PSMC1 (Proteasome (Prosome, macropain) 26S subunit, ATPase, 1), Bos taurus

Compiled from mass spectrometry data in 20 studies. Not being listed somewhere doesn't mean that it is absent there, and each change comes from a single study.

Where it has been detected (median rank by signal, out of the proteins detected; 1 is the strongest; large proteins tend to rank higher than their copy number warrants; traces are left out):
- granulosa cells; rank 510 of 4100 (1 study)
- MDBK cells; rank 450 of 3100 (1 study)
- MDBK cells (Bos taurus with Caprine alphaherpesvirus 1); rank 470 of 3100 (1 study)
- kidney; rank 650 of 5200 (1 study)
- testis; rank 640 of 4400 (1 study)
- rumen epithelium; rank 600 of 3000 (1 study)
- anterior pituitary; rank 700 of 3800 (1 study)
- arcuate nucleus; rank 750 of 4300 (1 study)
- blastocyst; rank 560 of 2200 (2 studies, 440 to 680)
- myoblasts; rank 860 of 4800 (1 study)
- 8-12 cell embryo; rank 500 of 1600 (1 study)
- endometrial epithelial cells; rank 550 of 1700 (1 study)
- cumulus cells; rank 630 of 2100 (1 study)
- submandibular gland; rank 810 of 3100 (1 study)
- 4-6 cell embryo; rank 590 of 1600 (1 study)
- milk somatic cells; rank 640 of 1500 (1 study)
- embryo; rank 780 of 1700 (1 study)
- sperm; rank 940 of 2100 (2 studies, 880 to 1000)
- corpus luteum; rank 880 of 1700 (1 study)

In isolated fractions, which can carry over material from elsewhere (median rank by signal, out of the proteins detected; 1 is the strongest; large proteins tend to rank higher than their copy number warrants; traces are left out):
- lens cortex, insoluble fraction; rank 290 of 1200 (1 study)
- seminal plasma, extracellular vesicles; rank 430 of 1800 (1 study)

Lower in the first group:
- conventional differentiation medium vs undifferentiated myoblasts in myoblast medium [primary bovine myoblast lines derived from skeletal muscle and expanded in culture]: 1.5x (n=2)

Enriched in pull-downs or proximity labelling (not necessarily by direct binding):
- MCP21 (anti-alpha2) pull-down vs OX8 control antibody pull-down [immunoprecipitates from bovine testis]: 5.1x (n=4)
- anti-alpha4s pull-down vs OX8 control antibody pull-down [immunoprecipitates from bovine testis]: 3.7x (n=4)

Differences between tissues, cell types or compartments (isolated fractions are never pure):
- outer cortex region 1 vs outer cortex region 2 [insoluble fraction of lens cortex fiber cells from bovine lenses]: 1.5x lower (n=4)